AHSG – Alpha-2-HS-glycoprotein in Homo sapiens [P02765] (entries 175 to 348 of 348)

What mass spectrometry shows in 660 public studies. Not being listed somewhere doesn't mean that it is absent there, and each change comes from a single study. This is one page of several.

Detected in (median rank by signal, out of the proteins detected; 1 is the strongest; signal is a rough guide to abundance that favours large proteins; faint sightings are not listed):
- jejunal mucosa | no. 1500 of 6400 (1 study)
- glioblastoma tumor | no. 1100 of 3100 (1 study)
- blood platelets | no. 980 of 2600 (4 studies, 910 to 1500)
- esophageal epithelium | no. 980 of 2500 (1 study)
- oral squamous cell carcinoma | no. 1300 of 4600 (1 study)
- high-grade glioma | no. 1200 of 3500 (2 studies, 1100 to 1300)
- ascending colon | no. 970 of 2300 (1 study)
- meningioma | no. 950 of 2100 (1 study)
- brain | no. 1600 of 5700 (2 studies, 1100 to 2100)
- glomerulus | no. 910 of 1800 (4 studies, 760 to 2600)
- esophagus | no. 1400 of 4600 (4 studies, 560 to 2700)
- neutrophils | no. 1500 of 5000 (1 study)
- platelets | no. 1200 of 3300 (4 studies, 410 to 1600)
- tubulointerstitium | no. 780 of 1300 (1 study)
- endometrium | no. 1400 of 4000 (1 study)
- liver spheroids | no. 1400 of 3600 (2 studies, 700 to 2000)
- intervertebral disc (Homo sapiens with Mycobacterium tuberculosis) | no. 840 of 1400 (1 study)
- heart left ventricle | no. 1300 of 3100 (5 studies, 860 to 3400)
- dental plaque (microbial community with Homo sapiens) | no. 1100 of 2500 (1 study)
- cerebral cortex | no. 1800 of 5500 (4 studies, 340 to 3500)
- ovary | no. 1400 of 3600 (2 studies, 75 to 2800)
- temporal artery | no. 1600 of 4200 (1 study)
- pancreas | no. 1200 of 2600 (5 studies, 1100 to 2200)
- exocrine pancreas parenchyma | no. 1200 of 2500 (1 study)
- hippocampus | no. 1600 of 4100 (1 study)
- gastric tumor tissue immune cells | no. 1000 of 1600 (1 study)
- heart | no. 1500 of 3500 (4 studies, 430 to 1900)
- occipital artery | no. 1700 of 4200 (1 study)
- craniopharyngioma | no. 1700 of 3600 (1 study)
- peripheral blood mononuclear cells | no. 2200 of 6100 (4 studies, 730 to 3800)
- leukemic stem/progenitor cells | no. 2500 of 7800 (1 study)
- kidney cortex | no. 2000 of 4600 (2 studies, 1600 to 2400)
- bile duct | no. 1500 of 2800 (2 studies, 240 to 2800)
- HepaRG cells | no. 1400 of 2200 (1 study)
- cerebellum | no. 1800 of 3500 (2 studies)
- colorectal adenoma | no. 2400 of 6300 (2 studies, 2100 to 2700)
- dorsolateral prefrontal cortex | no. 1600 of 2800 (1 study)
- honeycomb cyst airway | no. 1900 of 3500 (1 study)
- spleen | no. 1800 of 3200 (1 study)
- acute myeloid leukemia cells | no. 2100 of 4300 (1 study)
- frontal cortex | no. 2100 of 3700 (2 studies, 2000 to 2200)
- hepatocytes | no. 2400 of 4500 (5 studies, 5 to 2500)
- primary hepatocytes | no. 2700 of 5400 (2 studies, 2200 to 3200)
- memory T cells | no. 2700 of 5500 (1 study)
- rectal cancer | no. 2400 of 4000 (1 study)
- prefrontal cortex | no. 3600 of 8500 (1 study)
- olfactory bulb | no. 2300 of 3300 (1 study)
- Burkitt lymphoma tumor | no. 2700 of 4900 (1 study)
- colon goblet cells | no. 3200 of 6800 (1 study)
- kidney tubules | no. 3500 of 5000 (1 study)

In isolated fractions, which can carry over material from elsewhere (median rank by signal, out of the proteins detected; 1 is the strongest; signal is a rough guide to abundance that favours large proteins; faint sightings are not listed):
- amniotic fluid, depleted of abundant proteins (Homo sapiens with Human cytomegalovirus) | no. 4 of 960 (1 study)
- synovial fluid, depleted of abundant proteins | no. 12 of 350 (1 study)
- aqueous humor, depleted of abundant proteins | no. 17 of 530 (1 study)
- wound fluid, peptide fraction (<30 kDa filtrate) | no. 23 of 840 (1 study)
- blood plasma, depleted of abundant proteins | no. 16 of 420 (44 studies, middle half 9 to 28)
- blood plasma, perchloric acid-soluble fraction | no. 23 of 660 (1 study)
- cord blood plasma, depleted of abundant proteins | no. 11 of 140 (1 study)
- blood serum, depleted of abundant proteins | no. 20 of 430 (20 studies, middle half 10 to 28)
- blood plasma, depleted of abundant proteins (Homo sapiens with Salmonella enterica) | no. 19 of 350 (1 study)
- cerebrospinal fluid, depleted of abundant proteins | no. 28 of 750 (3 studies, 8 to 32)
- ascites, depleted of abundant proteins | no. 26 of 420 (1 study)
- wound fluid, peptides below 30 kDa | no. 15 of 110 (1 study)
- vitreous humor, depleted of abundant proteins | no. 21 of 210 (1 study)
- cerebrospinal fluid, extracellular vesicles | no. 55 of 1300 (1 study)
- blood, depleted of abundant proteins | no. 42 of 710 (1 study)
- blood plasma, HDL | no. 24 of 200 (1 study)
- blood serum, pH 7 aqueous phase fraction | no. 23 of 170 (1 study)
- blood serum, peptide fraction | no. 24 of 140 (1 study)
- platelet-rich fibrin bioink secretome, secretome | no. 24 of 130 (1 study)
- ascites, soluble fraction | no. 42 of 380 (1 study)
- cerebrospinal fluid, bead-enriched fraction | no. 69 of 880 (1 study)
- blood serum, pH 3 aqueous phase fraction | no. 29 of 130 (1 study)
- kidney machine perfusate, depleted of abundant proteins | no. 64 of 600 (1 study)
- blood plasma, extracellular vesicles | no. 74 of 780 (14 studies, middle half 43 to 140)
- platelets, secretome | no. 120 of 1900 (1 study)
- pericardial fluid, depleted of abundant proteins | no. 56 of 380 (1 study)
- urine, light chain extract | no. 37 of 160 (1 study)
- leukocyte- and platelet-rich fibrin, culture medium | no. 96 of 900 (1 study)
- ascites, extracellular vesicles | no. 130 of 1600 (2 studies, 52 to 210)
- aortic valve, core matrisome extract | no. 95 of 740 (1 study)
- skin, cellular extract | no. 140 of 1500 (1 study)
- urine, extracellular vesicles | no. 120 of 960 (10 studies, middle half 90 to 150)
- blood serum, pH 11 aqueous phase fraction | no. 51 of 180 (1 study)
- placenta, culture medium | no. 85 of 490 (1 study)
- primary hepatocytes, culture medium | no. 110 of 870 (1 study)
- amniotic fluid, extracellular vesicles | no. 230 of 3400 (2 studies, 140 to 310)
- bronchoalveolar lavage fluid, depleted of abundant proteins | no. 140 of 1200 (2 studies, 72 to 200)
- blood plasma, extracellular vesicles (Homo sapiens with Leishmania infantum) | no. 73 of 300 (1 study)
- appendix, lysosome-enriched fraction | no. 200 of 2100 (1 study)
- atherosclerotic plaque, culture medium | no. 100 of 470 (1 study)
- blood serum, extracellular vesicles | no. 120 of 580 (2 studies, 99 to 140)
- lung, extracellular vesicles | no. 230 of 1800 (1 study)
- blood serum, extracellular vesicles (Homo sapiens with Mycobacterium tuberculosis) | no. 110 of 390 (1 study)
- lung, soluble fraction | no. 300 of 2300 (1 study)
- hemodialysis filter membrane eluate, eluate | no. 200 of 1000 (1 study)
- aorta, whole extract | no. 220 of 1200 (1 study)
- placenta, extracellular matrix | no. 220 of 1100 (1 study)
- bone marrow, extracellular vesicles | no. 240 of 950 (1 study)
- breast adipose tissue, extracellular vesicles | no. 500 of 2300 (1 study)
- brain microvessels, microvessels | no. 440 of 1600 (1 study)
- retina, lysis buffer extract | no. 1100 of 4400 (1 study)
- retina, RIPA buffer extract | no. 1300 of 4600 (1 study)

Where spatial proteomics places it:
- cytosol (UniProt gives secreted) | NCI-H1568 cells

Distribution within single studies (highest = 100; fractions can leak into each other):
- hepatocytes 100, Kupffer cells 14
- dermis 100, subcutis 84, stratum corneum 79, epidermis 9
- skull 100, vertebra 22, pelvis 18
- white adipose tissue 100, adipocytes 16, stromal vascular fraction 15
- fractions of blood plasma: depleted of abundant proteins 100, whole 57, extracellular vesicles 44
- gastric tumor stroma 100, gastric tumor tissue immune cells 36, gastric tumor tissue 23
- blood plasma 100, dermal interstitial fluid 67, red blood cells 1
- fractions of aorta: whole extract 100, anion exchange early peak 22, anion exchange late peak 9

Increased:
- aortic valve tissue from human patients | severe calcific aortic stenosis vs non-stenotic controls | 4x (n=9)
- blood plasma of children | MIS-C fully recovered vs MIS-C acute stage | 2.5x (n=8)
- circulating extracellular vesicles from blood plasma of preterm neonates vs circulating extracellular vesicles from blood plasma of term neonates | preterm vs term birth, on day 1 of life | 1.7x (n=5)
- serum from human adults depleted of abundant proteins | 4 months after COVID-19 vs acute phase | 2.5x (n=16)
- human carotid artery tissue | complicated lesion vs atheromatous plaque | quantified only in Complicated lesion (n=5)
- esophageal biopsies from humans | Barrett's esophagus vs normal esophagus | 2.9x (n=5)
- left ventricular myocardium of adult women | non-peripartum cardiomyopathy vs healthy donors | 1.9x (n=4)
- human HepG2 cells | simvastatin (25 µM, 48 h) vs vehicle control | 4.8x (n=3, technical repeats)
- human HL-60 clone 15 cells | sodium butyrate plus IL-5 (5 days) vs undifferentiated | 1.8x (n=4)
- infrarenal abdominal aorta tissue from human adults | aneurysm tissue without thrombus vs control aorta | 2.7x (n=5)
- left ventricular myocardium of human hearts | HFrEF without right ventricular dysfunction vs non-failing donor hearts | 1.7x (n=10)
- left ventricular myocardium of human hearts | HFrEF with right ventricular dysfunction vs non-failing donor hearts | 2.3x (n=10)
- formalin-fixed paraffin-embedded pancreas tissue from people | pancreatic ductal adenocarcinoma vs normal | 3.3x (n=9)
- right ventricular myocardium of human hearts | HFrEF with right ventricular dysfunction vs non-failing donor hearts | 1.8x (n=10)
- sputum of adults and adolescents | primary ciliary dyskinesia vs cystic fibrosis before therapy | 2.9x (n=29)
- urine of adult people | CKD stage 5 vs healthy controls | 2.5x (n=6)
- urine of adult people | CKD stage 5 vs CKD stage 1 | 3.7x (n=9)
- urine of people in living kidney transplantation | recipients 4 weeks after transplantation vs donors before transplantation | 5.7x (n=23)
- urine of people in living kidney transplantation | recipients 1 year after transplantation vs donors before transplantation | 8.5x (n=4)
- tissue-engineered human veins | reconditioning with whole blood vs decellularized | 4.3x (n=15)
- decalcified lumbar vertebral cancellous bone from human cadavers | osteoblastic vs osteolytic prostate cancer bone metastasis | 3.4x (n=14)
- vitreous humor of patients undergoing vitrectomy, depleted of abundant proteins | proliferative diabetic retinopathy vs idiopathic epiretinal membrane | 1.6x (n=4)

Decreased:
- adrenal gland tissue from children | adrenocortical tumour vs normal adrenal tissue | 2.2x (n=32)
- Top14 abundant-protein-depleted blood plasma from adult humans | COVID-19 pneumonia vs healthy donors | 2.7x (n=10)
- blood plasma of children | MIS-C acute stage vs febrile viral infection | 2.3x (n=16)
- low molecular weight protein fraction of human serum | gastric carcinoma after surgery vs healthy controls | 1.6x (n=13)
- high-abundance-protein-depleted serum from adult humans | COVID-19 patients vs healthy controls | 1.4x (n=7)
- serum from human adults | ARDS vs healthy controls | 3x (n=5)
- serum from human adults | ventilator-associated pneumonia vs healthy controls | 1.8x (n=4)
- surgically resected breast tissue from patients with triple-negative breast cancer | triple-negative breast tumor vs matched adjacent non-tumor tissue | 5.4x (n=9)
- human carotid artery tissue | atheromatous plaque vs healthy artery | quantified only in Healthy (n=5)
- cerebrospinal fluid from human donors | 1% blood spike-in vs no blood | 2.7x (n=4)
- extracellular vesicles isolated from the interstitium of human colon tissue | colon tumour vs non-tumour mucosa | 2.7x (n=10)
- formalin-fixed paraffin-embedded tissue from colorectal cancer patients | primary colorectal cancer tumour vs normal colon tissue | 1.9x (n=16)
- colon tissue of patients with metastatic colorectal cancer | primary colorectal carcinoma vs normal adjacent mucosa | 4x (n=4)
- colon tissue from colorectal cancer patients | colorectal cancer tumor vs adjacent normal tissue | 1.7x (n=45)
- colorectal adenocarcinoma tissue of colorectal cancer patients vs colonic mucosa of colorectal cancer patients | colorectal adenocarcinoma vs matched benign colonic mucosa | 2.2x (n=15)
- postoperative abdominal drain fluid of patients after gastrointestinal surgery, postoperative day 4 | leakage vs no leakage on postoperative day 4 | 3.6x (n=8)
- 3D spheroids of primary human hepatocytes | serum-free substitute vs fetal bovine serum at seeding, 1 week culture | 1.9x (n=4)
- 3D spheroids of primary human hepatocytes | serum-free substitute vs fetal bovine serum at seeding, 2 weeks culture | 7.2x (n=4)
- 3D spheroids of primary human hepatocytes | serum-free substitute vs fetal bovine serum at seeding, 3 weeks culture | 11x (n=4)
- RIPA-soluble protein fraction of human liver tissue | severe alcohol-related hepatitis vs healthy liver | 3.7x (n=11)
- RIPA-soluble protein fraction of human liver tissue | severe alcohol-related hepatitis vs alcohol-related cirrhosis | 2.6x (n=12)
- lung tissue of non-small cell lung cancer patients | lung tumor vs normal tumor-adjacent tissue | 1.9x (n=25)
- laser-microdissected cells from FFPE lymph node tissue of a patient with composite lymphoma | classical Hodgkin lymphoma cells vs small lymphocytic lymphoma cells | 2.6x (n=4, technical repeats)
- skin tape strips from adults with moderate-to-severe atopic dermatitis, abrocitinib arm | abrocitinib 4 weeks vs before treatment, lesional skin | 2.1x (n=11)

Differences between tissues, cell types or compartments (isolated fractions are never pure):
- guanidine-HCl extracts of thoracic aortic aneurysm tissue from patients | anion exchange late peak vs protein extract | 11x lower (n=3)
- guanidine-HCl extracts of thoracic aortic aneurysm tissue from patients | anion exchange early peak vs protein extract | 4.4x lower (n=3)
- guanidine-HCl extracts of thoracic aortic aneurysm tissue from patients | anion exchange late peak vs early peak | 2.1x lower (n=3)
- guanidine-HCl extracts of thoracic aortic aneurysm tissue from patients | heparin cation exchange peak vs protein extract | 28x lower (n=4)
- Homo sapiens ascites | EV-rich SEC fraction vs bulk protein SEC fraction | 10x lower (n=12)
- Homo sapiens cerebrospinal fluid | extracellular vesicles vs input CSF | 2.4x lower (n=2, technical repeats)
- Homo sapiens | cultured fibroblasts vs cultured keratinocytes | 19x lower (n=5)
- laser-capture microdissected formalin-fixed lung tissue from humans | epithelium overlying fibroblastic foci vs IPF alveoli | 5.5x lower (n=11)
- Homo sapiens | tumor cell regions vs cancer-associated fibroblast regions | 4.3x lower (n=3)
- Homo sapiens | hepatic stellate cells vs hepatocytes | quantified only in Hepatocytes (n=3)
- Homo sapiens | liver sinusoidal endothelial cells vs hepatocytes | quantified only in Hepatocytes (n=3)
- Homo sapiens | stroma vs tumor epithelium | 5.9x higher (n=15)
- Homo sapiens | red blood cells vs dermal interstitial fluid | 230x lower (n=5)
- Homo sapiens | skull vs pelvis | 5x higher (n=15)
- Homo sapiens | skull vs vertebra | 4.4x higher (n=15)
- Homo sapiens | whole adipose tissue vs stromal vascular fraction | 6.5x higher (n=7)

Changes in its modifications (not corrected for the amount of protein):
- S330 phosphorylation (P02765): washed blood platelets from healthy adult volunteers | CRP-XL (10 µg/ml, 5 min) vs resting | 1.3x lower (n=5)